== BIR2 – Inactive LRR receptor-like serine/threonine-protein kinase BIR2 in Arabidopsis thaliana ==

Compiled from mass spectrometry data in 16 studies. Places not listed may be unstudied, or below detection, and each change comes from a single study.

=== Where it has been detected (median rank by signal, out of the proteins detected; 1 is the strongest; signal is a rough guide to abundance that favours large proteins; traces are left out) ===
• root [#1700 of 5700 (6 studies, 540 to 2900)]
• seed [#2600 of 7800 (1 study)]
• leaf epidermis (Arabidopsis thaliana with Fusarium graminearum) [#1800 of 3600 (1 study)]
• leaf epidermis [#2100 of 3700 (1 study)]
• whole plant [#3000 of 7500 (2 studies, 2700 to 3300)]
• shoot [#3100 of 6100 (2 studies, 2700 to 3500)]
• seedling [#3000 of 5400 (3 studies, 2100 to 4700)]

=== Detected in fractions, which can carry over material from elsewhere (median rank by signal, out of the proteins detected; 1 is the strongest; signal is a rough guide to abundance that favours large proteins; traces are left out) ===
• root, plasma membrane [#530 of 4800 (1 study)]
• cultured cells, clathrin-coated vesicles [#670 of 3400 (1 study)]

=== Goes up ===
• pNHP1 line vs wild type — leaves of 28-day-old Arabidopsis thaliana plants — 2.6× (n=3)
• pNHP2 line vs wild type — leaves of 28-day-old Arabidopsis thaliana plants — 2.5× (n=3)

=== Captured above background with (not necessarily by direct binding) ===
• CASP1-TurboID vs cytosolic TurboID — streptavidin pull-downs from roots of Arabidopsis thaliana seedlings fed biotin — quantified only in CASP1-TurboID (n=3)